**yhdW, Amino-acid ABC transporter-binding protein YhdW in Pseudomonas putida [Q88NB5]**

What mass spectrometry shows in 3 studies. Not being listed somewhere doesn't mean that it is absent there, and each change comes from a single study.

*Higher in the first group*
• CRISPRi PP_0368+PP_0528+PP_0812 vs control strain, in Pseudomonas putida KT2440 CRISPRi strains engineered for isoprenol production: 1.8x (n=3)
• CRISPRi PP_0368+PP_0751+PP_0812+PP_0815 vs control strain, in Pseudomonas putida KT2440 CRISPRi strains engineered for isoprenol production: 1.5x (n=3)
• CRISPRi PP_0368+PP_0812+PP_0813+PP_0815 vs control strain, in Pseudomonas putida KT2440 CRISPRi strains engineered for isoprenol production: 1.6x (n=3)
• CRISPRi PP_0368+PP_0812+PP_0814 vs control strain, in Pseudomonas putida KT2440 CRISPRi strains engineered for isoprenol production: 1.6x (n=3); this study has 7 more such comparisons

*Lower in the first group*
• 30 mM NaF vs no NaF in PP_3125 deletion, in Pseudomonas putida KT2440 cells in early exponential growth: 1.7x (n=3)
• 0.5 uM PQQ vs DMSO, start-phase culture, in Pseudomonas putida KT2440 cells: 2.2x (n=4)
• 50 uM PQQ vs DMSO, start-phase culture, in Pseudomonas putida KT2440 cells: 4.1x (n=4)